Chaetomium thermophilum Putative cell division control protein (CTHT_0027280) [G0S6Y2]

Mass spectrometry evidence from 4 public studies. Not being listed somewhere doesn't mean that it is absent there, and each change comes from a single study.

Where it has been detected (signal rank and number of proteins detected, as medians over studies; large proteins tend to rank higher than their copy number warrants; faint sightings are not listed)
mycelium  #46 of 3700 (1 study)
cultured cells  #180 of 5000 (1 study)

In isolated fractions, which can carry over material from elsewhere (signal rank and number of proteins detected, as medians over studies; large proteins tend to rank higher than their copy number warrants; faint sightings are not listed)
cultured cells, high-molecular-weight SEC fractions  #18 of 3000 (1 study)

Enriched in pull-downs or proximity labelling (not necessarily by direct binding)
SND3-TwinStrep/CCDC47-FLAG pull-down vs wild-type control pull-down — anti-FLAG pull-downs from Chaetomium thermophilum membranes — 2.1× (n=4)